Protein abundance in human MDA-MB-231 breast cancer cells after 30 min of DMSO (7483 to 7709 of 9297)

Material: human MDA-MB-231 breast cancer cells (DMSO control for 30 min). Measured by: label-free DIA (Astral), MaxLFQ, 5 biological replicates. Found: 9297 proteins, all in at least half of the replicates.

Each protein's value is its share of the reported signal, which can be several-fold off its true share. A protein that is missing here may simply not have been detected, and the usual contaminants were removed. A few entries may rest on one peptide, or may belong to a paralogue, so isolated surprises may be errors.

7483. OTUD1 OTU domain-containing protein 1 [2.5 ppm]
7484. C15orf39 Uncharacterized protein C15orf39 [2.5 ppm]
7485. CCDC28B Coiled-coil domain-containing protein 28B [2.5 ppm]
7486. PHF12 PHD finger protein 12 [2.5 ppm]
7487. CLYBL Citramalyl-CoA lyase, mitochondrial [2.5 ppm]
7488. CST4 Cystatin-S [2.5 ppm]
7489. NIN Ninein [2.5 ppm]
7490. BSCL2 Seipin [2.5 ppm]
7491. RNF11 RING finger protein 11 [2.5 ppm]
7492. TPGS1 Tubulin polyglutamylase complex subunit 1 [2.5 ppm]
7493. ELF2 ETS-related transcription factor Elf-2 [2.5 ppm]
7494. CDK19 Cyclin-dependent kinase 19 [2.5 ppm]
7495. POGLUT2 Protein O-glucosyltransferase 2 [2.5 ppm]
7496. SARG Specifically androgen-regulated gene protein [2.5 ppm]
7497. PKNOX1 Homeobox protein PKNOX1 [2.5 ppm]
7498. FBRS Probable fibrosin-1 [2.5 ppm]
7499. AGGF1 Angiogenic factor with G patch and FHA domains 1 [2.4 ppm]
7500. MBOAT2 Membrane-bound glycerophospholipid O-acyltransferase 2 [2.4 ppm]
7501. PITX2 Pituitary homeobox 2 [2.4 ppm]
7502. CYP1B1 Cytochrome P450 1B1 [2.4 ppm]
7503. SLC25A36 Solute carrier family 25 member 36 [2.4 ppm]
7504. F10 Coagulation factor X [2.4 ppm]
7505. XPR1 Solute carrier family 53 member 1 [2.4 ppm]
7506. PTGR3 Prostaglandin reductase 3 [2.4 ppm]
7507. RNF41 E3 ubiquitin-protein ligase NRDP1 [2.4 ppm]
7508. SERINC5 Serine incorporator 5 [2.4 ppm]
7509. PRKCZ Protein kinase C zeta type [2.4 ppm]
7510. MGAT5 Alpha-1,6-mannosylglycoprotein 6-beta-N-acetylglucosaminyltransferase A [2.4 ppm]
7511. MAPK6 Mitogen-activated protein kinase 6 [2.4 ppm]
7512. SNX14 Sorting nexin-14 [2.4 ppm]
7513. PTPRU Receptor-type tyrosine-protein phosphatase U [2.4 ppm]
7514. SPATA2 Spermatogenesis-associated protein 2 [2.4 ppm]
7515. BLTP2 Bridge-like lipid transfer protein family member 2 [2.4 ppm]
7516. ATG4C Cysteine protease ATG4C [2.4 ppm]
7517. OSCP1 Protein OSCP1 [2.4 ppm]
7518. CLOCK Circadian locomoter output cycles protein kaput [2.4 ppm]
7519. COBLL1 Cordon-bleu protein-like 1 [2.4 ppm]
7520. R3HDM2 R3H domain-containing protein 2 [2.4 ppm]
7521. RGP1 RAB6A-GEF complex partner protein 2 [2.4 ppm]
7522. B4GALT7 Beta-1,4-galactosyltransferase 7 [2.4 ppm]
7523. LRIG2 Leucine-rich repeats and immunoglobulin-like domains protein 2 [2.4 ppm]
7524. NECTIN1 Nectin-1 [2.4 ppm]
7525. UBE3B Ubiquitin-protein ligase E3B [2.4 ppm]
7526. BEND3 BEN domain-containing protein 3 [2.4 ppm]
7527. NDUFB2 NADH dehydrogenase [ubiquinone] 1 beta subcomplex subunit 2, mitochondrial [2.4 ppm]
7528. SH2D5 SH2 domain-containing protein 5 [2.4 ppm]
7529. EEF1AKMT2 EEF1A lysine methyltransferase 2 [2.4 ppm]
7530. TEC Tyrosine-protein kinase Tec [2.4 ppm]
7531. ZC3H8 Zinc finger CCCH domain-containing protein 8 [2.4 ppm]
7532. MAP9 Microtubule-associated protein 9 [2.4 ppm]
7533. OGFOD2 2-oxoglutarate and iron-dependent oxygenase domain-containing protein 2 [2.4 ppm]
7534. MAFK Transcription factor MafK [2.4 ppm]
7535. LIN9 Protein lin-9 homolog [2.4 ppm]
7536. MMAA Methylmalonic aciduria type A protein, mitochondrial [2.4 ppm]
7537. ZNF316 Zinc finger protein 316 [2.4 ppm]
7538. TCEAL9 Transcription elongation factor A protein-like 9 [2.4 ppm]
7539. CHKB Choline/ethanolamine kinase [2.4 ppm]
7540. FAM89A Protein FAM89A [2.4 ppm]
7541. ARSL Arylsulfatase L [2.4 ppm]
7542. DTNB Dystrobrevin beta [2.4 ppm]
7543. CENPN Centromere protein N [2.3 ppm]
7544. ELFN2 Protein phosphatase 1 regulatory subunit 29 [2.3 ppm]
7545. SCAI Protein SCAI [2.3 ppm]
7546. TXNDC16 Thioredoxin domain-containing protein 16 [2.3 ppm]
7547. LCMT2 tRNA wybutosine-synthesizing protein 4 [2.3 ppm]
7548. RABL2B Rab-like protein 2B [2.3 ppm]
7549. MCRS1 Microspherule protein 1 [2.3 ppm]
7550. BACE1 Beta-secretase 1 [2.3 ppm]
7551. KDM1B Lysine-specific histone demethylase 2 [2.3 ppm]
7552. MCM8 DNA helicase MCM8 [2.3 ppm]
7553. POLM DNA-directed DNA/RNA polymerase mu [2.3 ppm]
7554. GNB5 Guanine nucleotide-binding protein subunit beta-5 [2.3 ppm]
7555. MTUS1 Microtubule-associated tumor suppressor 1 [2.3 ppm]
7556. CYP2S1 Cytochrome P450 2S1 [2.3 ppm]
7557. CSNK1G1 Casein kinase I isoform gamma-1 [2.3 ppm]
7558. RRN3 RNA polymerase I-specific transcription initiation factor RRN3 [2.3 ppm]
7559. PCDHGC3 Protocadherin gamma-C3 [2.3 ppm]
7560. NUDT6 Nucleoside diphosphate-linked moiety X motif 6 [2.3 ppm]
7561. TAF1C TATA box-binding protein-associated factor RNA polymerase I subunit C [2.3 ppm]
7562. TCF7L2 Transcription factor 7-like 2 [2.3 ppm]
7563. TLCD3A TLC domain-containing protein 3A [2.3 ppm]
7564. EBAG9 Receptor-binding cancer antigen expressed on SiSo cells [2.3 ppm]
7565. NAA40 N-alpha-acetyltransferase 40 [2.3 ppm]
7566. LEPROT Leptin receptor gene-related protein [2.3 ppm]
7567. FBXW8 F-box/WD repeat-containing protein 8 [2.3 ppm]
7568. ABCB8 Mitochondrial potassium channel ATP-binding subunit [2.3 ppm]
7569. CHTF8 Chromosome transmission fidelity protein 8 homolog [2.3 ppm]
7570. CLCN6 H(+)/Cl(-) exchange transporter 6 [2.3 ppm]
7571. NR1H2 Oxysterols receptor LXR-beta [2.3 ppm]
7572. DGCR2 Integral membrane protein DGCR2/IDD [2.3 ppm]
7573. SORL1 Sortilin-related receptor [2.3 ppm]
7574. PLD2 Phospholipase D2 [2.3 ppm]
7575. GSE1 Genetic suppressor element 1 [2.3 ppm]
7576. PTCD2 Pentatricopeptide repeat-containing protein 2, mitochondrial [2.3 ppm]
7577. MLLT10 Protein AF-10 [2.3 ppm]
7578. LYSMD3 LysM and putative peptidoglycan-binding domain-containing protein 3 [2.3 ppm]
7579. GDF15 Growth/differentiation factor 15 [2.3 ppm]
7580. HERC6 Probable E3 ubiquitin-protein ligase HERC6 [2.3 ppm]
7581. PAGR1 PAXIP1-associated glutamate-rich protein 1 [2.3 ppm]
7582. PAQR4 Progestin and adipoQ receptor family member 4 [2.3 ppm]
7583. RHOD Rho-related GTP-binding protein RhoD [2.3 ppm]
7584. PLEKHA4 Pleckstrin homology domain-containing family A member 4 [2.3 ppm]
7585. LTO1 Protein LTO1 homolog [2.3 ppm]
7586. NACC2 Nucleus accumbens-associated protein 2 [2.3 ppm]
7587. OBI1 ORC ubiquitin ligase 1 [2.3 ppm]
7588. ENTPD5 Nucleoside diphosphate phosphatase ENTPD5 [2.3 ppm]
7589. PLBD1 Phospholipase B-like 1 [2.3 ppm]
7590. KCNJ10 ATP-sensitive inward rectifier potassium channel 10 [2.3 ppm]
7591. ATG14 Beclin 1-associated autophagy-related key regulator [2.3 ppm]
7592. FHIP1A FHF complex subunit HOOK-interacting protein 1A [2.3 ppm]
7593. TTC9 Tetratricopeptide repeat protein 9A [2.3 ppm]
7594. CENPO Centromere protein O [2.3 ppm]
7595. SPRED1 Sprouty-related, EVH1 domain-containing protein 1 [2.3 ppm]
7596. KIF16B Kinesin-like protein KIF16B [2.3 ppm]
7597. DSTYK Dual serine/threonine and tyrosine protein kinase [2.3 ppm]
7598. TRAF3 TNF receptor-associated factor 3 [2.3 ppm]
7599. REL Proto-oncogene c-Rel [2.3 ppm]
7600. GRM1 Metabotropic glutamate receptor 1 [2.3 ppm]
7601. RNASEL 2-5A-dependent ribonuclease [2.2 ppm]
7602. KLHDC2 Kelch domain-containing protein 2 [2.2 ppm]
7603. FBXW9 F-box/WD repeat-containing protein 9 [2.2 ppm]
7604. RBFA Putative ribosome-binding factor A, mitochondrial [2.2 ppm]
7605. SWI5 DNA repair protein SWI5 homolog [2.2 ppm]
7606. FLVCR1 Choline/ethanolamine transporter FLVCR1 [2.2 ppm]
7607. JOSD2 Josephin-2 [2.2 ppm]
7608. AP5B1 AP-5 complex subunit beta-1 [2.2 ppm]
7609. ZNF564 Zinc finger protein 564 [2.2 ppm]
7610. OTUD5 OTU domain-containing protein 5 [2.2 ppm]
7611. BBS9 Protein PTHB1 [2.2 ppm]
7612. PIGA Phosphatidylinositol N-acetylglucosaminyltransferase subunit A [2.2 ppm]
7613. NABP1 SOSS complex subunit B2 [2.2 ppm]
7614. ADARB1 Double-stranded RNA-specific editase 1 [2.2 ppm]
7615. CHSY1 Chondroitin sulfate synthase 1 [2.2 ppm]
7616. MAP3K6 Mitogen-activated protein kinase kinase kinase 6 [2.2 ppm]
7617. AP3S2 AP-3 complex subunit sigma-2 [2.2 ppm]
7618. HERPUD2 Homocysteine-responsive endoplasmic reticulum-resident ubiquitin-like domain member 2 protein [2.2 ppm]
7619. TMEM39B Transmembrane protein 39B [2.2 ppm]
7620. PDSS1 All trans-polyprenyl-diphosphate synthase PDSS1 [2.2 ppm]
7621. ANAPC11 Anaphase-promoting complex subunit 11 [2.2 ppm]
7622. BRD1 Bromodomain-containing protein 1 [2.2 ppm]
7623. TAFAZZIN Tafazzin [2.2 ppm]
7624. NPDC1 Neural proliferation differentiation and control protein 1 [2.2 ppm]
7625. DONSON Protein downstream neighbor of Son [2.2 ppm]
7626. RNF4 E3 ubiquitin-protein ligase RNF4 [2.2 ppm]
7627. BARD1 BRCA1-associated RING domain protein 1 [2.2 ppm]
7628. PROS1 Vitamin K-dependent protein S [2.2 ppm]
7629. ANKH Mineralization regulator ANKH [2.2 ppm]
7630. FNIP1 Folliculin-interacting protein 1 [2.2 ppm]
7631. TAF3 Transcription initiation factor TFIID subunit 3 [2.2 ppm]
7632. ALKBH6 Probable RNA/DNA demethylase ALKBH6 [2.2 ppm]
7633. SGSH N-sulphoglucosamine sulphohydrolase [2.2 ppm]
7634. WDR24 GATOR2 complex protein WDR24 [2.2 ppm]
7635. YAF2 YY1-associated factor 2 [2.2 ppm]
7636. ZSCAN26 Zinc finger and SCAN domain-containing protein 26 [2.2 ppm]
7637. TBC1D9 TBC1 domain family member 9 [2.2 ppm]
7638. PHLPP2 PH domain leucine-rich repeat-containing protein phosphatase 2 [2.2 ppm]
7639. SYTL1 Synaptotagmin-like protein 1 [2.2 ppm]
7640. MYO9A Unconventional myosin-IXa [2.2 ppm]
7641. NAP1L5 Nucleosome assembly protein 1-like 5 [2.2 ppm]
7642. ZC3H12C Probable ribonuclease ZC3H12C [2.2 ppm]
7643. SHQ1 Protein SHQ1 homolog [2.2 ppm]
7644. RNF130 E3 ubiquitin-protein ligase RNF130 [2.2 ppm]
7645. NINJ1 Ninjurin-1 [2.2 ppm]
7646. LIFR Leukemia inhibitory factor receptor [2.2 ppm]
7647. IFRD1 Interferon-related developmental regulator 1 [2.2 ppm]
7648. ASPHD1 Aspartate beta-hydroxylase domain-containing protein 1 [2.2 ppm]
7649. EPHB3 Ephrin type-B receptor 3 [2.2 ppm]
7650. PLA2G7 Platelet-activating factor acetylhydrolase [2.2 ppm]
7651. WDR7 WD repeat-containing protein 7 [2.2 ppm]
7652. CDAN1 Codanin-1 [2.2 ppm]
7653. GTF3A Transcription factor IIIA [2.2 ppm]
7654. CCDC71L Coiled-coil domain-containing protein 71L [2.2 ppm]
7655. GLB1L2 Beta-galactosidase-1-like protein 2 [2.2 ppm]
7656. FANCG Fanconi anemia group G protein [2.2 ppm]
7657. SLC30A5 Proton-coupled zinc antiporter SLC30A5 [2.2 ppm]
7658. UBXN2A UBX domain-containing protein 2A [2.2 ppm]
7659. POC1A POC1 centriolar protein homolog A [2.2 ppm]
7660. EEF1AKMT1 EEF1A lysine methyltransferase 1 [2.2 ppm]
7661. HASPIN Serine/threonine-protein kinase haspin [2.2 ppm]
7662. CYB5D2 Neuferricin [2.2 ppm]
7663. SYS1 Protein SYS1 homolog [2.2 ppm]
7664. MED26 Mediator of RNA polymerase II transcription subunit 26 [2.2 ppm]
7665. CNKSR1 Connector enhancer of kinase suppressor of ras 1 [2.2 ppm]
7666. FGD3 FYVE, RhoGEF and PH domain-containing protein 3 [2.1 ppm]
7667. CPN1 Carboxypeptidase N catalytic chain [2.1 ppm]
7668. CREB3L1 Cyclic AMP-responsive element-binding protein 3-like protein 1 [2.1 ppm]
7669. GTPBP8 GTP-binding protein 8 [2.1 ppm]
7670. C2CD2 C2 domain-containing protein 2 [2.1 ppm]
7671. SNX13 Sorting nexin-13 [2.1 ppm]
7672. ZC4H2 Zinc finger C4H2 domain-containing protein [2.1 ppm]
7673. PLIN2 Perilipin-2 [2.1 ppm]
7674. SGMS1 Phosphatidylcholine:ceramide cholinephosphotransferase 1 [2.1 ppm]
7675. KDELR3 ER lumen protein-retaining receptor 3 [2.1 ppm]
7676. SUCO SUN domain-containing ossification factor [2.1 ppm]
7677. KLHL15 Kelch-like protein 15 [2.1 ppm]
7678. PHACTR2 Phosphatase and actin regulator 2 [2.1 ppm]
7679. CHFR E3 ubiquitin-protein ligase CHFR [2.1 ppm]
7680. RUSC2 AP-4 complex accessory subunit RUSC2 [2.1 ppm]
7681. COL6A3 Collagen alpha-3(VI) chain [2.1 ppm]
7682. TBC1D1 TBC1 domain family member 1 [2.1 ppm]
7683. LRRC75A Leucine-rich repeat-containing protein 75A [2.1 ppm]
7684. DOCK6 Dedicator of cytokinesis protein 6 [2.1 ppm]
7685. MECOM Histone-lysine N-methyltransferase MECOM [2.1 ppm]
7686. SPICE1 Spindle and centriole-associated protein 1 [2.1 ppm]
7687. CISD3 CDGSH iron-sulfur domain-containing protein 3, mitochondrial [2.1 ppm]
7688. DNAJC14 DnaJ homolog subfamily C member 14 [2.1 ppm]
7689. RBM23 Probable RNA-binding protein 23 [2.1 ppm]
7690. CCDC126 Coiled-coil domain-containing protein 126 [2.1 ppm]
7691. CDKN2D Cyclin-dependent kinase 4 inhibitor D [2.1 ppm]
7692. AXIN1 Axin-1 [2.1 ppm]
7693. GDAP2 Ganglioside-induced differentiation-associated protein 2 [2.1 ppm]
7694. SATB2 DNA-binding protein SATB2 [2.1 ppm]
7695. ADPRM Manganese-dependent ADP-ribose/CDP-alcohol diphosphatase [2.1 ppm]
7696. RBBP8 DNA endonuclease RBBP8 [2.1 ppm]
7697. FAM219A Protein FAM219A [2.1 ppm]
7698. FBXO6 F-box only protein 6 [2.1 ppm]
7699. SETMAR Histone-lysine N-methyltransferase SETMAR [2.1 ppm]
7700. EURL Protein EURL homolog [2.1 ppm]
7701. CCDC117 Coiled-coil domain-containing protein 117 [2.1 ppm]
7702. PHYKPL 5-phosphohydroxy-L-lysine phospho-lyase [2.1 ppm]
7703. ALS2 Alsin [2.1 ppm]
7704. NHLRC3 NHL repeat-containing protein 3 [2.1 ppm]
7705. APEX2 DNA-(apurinic or apyrimidinic site) endonuclease 2 [2.1 ppm]
7706. FBXO4 F-box only protein 4 [2.1 ppm]
7707. PTTG1 Securin [2.1 ppm]
7708. CHD6 Chromodomain-helicase-DNA-binding protein 6 [2.1 ppm]
7709. CEP152 Centrosomal protein of 152 kDa [2.1 ppm]